Title: Coro2a (Coronin) in Rattus norvegicus

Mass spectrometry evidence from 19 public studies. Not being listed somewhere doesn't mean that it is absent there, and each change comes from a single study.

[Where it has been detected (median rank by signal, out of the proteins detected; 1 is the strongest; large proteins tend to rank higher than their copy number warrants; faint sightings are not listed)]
• frontal cortex	rank 1900 of 6700 (1 study)
• medial prefrontal cortex	rank 1600 of 4500 (1 study)
• cerebellum molecular layer	rank 1800 of 5100 (1 study)
• neurointermediate lobe of pituitary	rank 2800 of 7300 (2 studies, 1900 to 3600)
• brain	rank 2600 of 6100 (2 studies, 2300 to 3000)
• medial amygdala	rank 2300 of 4500 (1 study)
• hippocampus	rank 2700 of 5600 (5 studies, 2100 to 3800)
• cerebral cortex	rank 2400 of 3900 (1 study)
• nucleus accumbens	rank 3100 of 5900 (2 studies, 2000 to 4100)
• cerebellar white matter	rank 2900 of 4900 (1 study)
• spinal cord	rank 3400 of 6700 (2 studies, 3100 to 3700)
• spermatids	rank 2900 of 4200 (1 study)
• INS-1 cells	rank 3500 of 5000 (1 study)
• INS-1E cells	rank 5200 of 10000 (1 study)

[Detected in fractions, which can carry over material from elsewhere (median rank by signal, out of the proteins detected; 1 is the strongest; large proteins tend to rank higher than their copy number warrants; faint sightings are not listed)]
• INS-1E cells, nucleus	rank 1000 of 9300 (1 study)
• frontal cortex, synaptosomes	rank 1700 of 6700 (1 study)

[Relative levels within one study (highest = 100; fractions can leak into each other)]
• fractions of INS-1E cells: nucleus 100, cytoplasm 7, whole 6, membranes 4

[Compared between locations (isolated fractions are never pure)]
• membrane fraction vs total lysate — Rattus norvegicus INS-1E cells — 2× lower (n=3)
• nucleus vs total lysate — Rattus norvegicus INS-1E cells — 16× higher (n=3)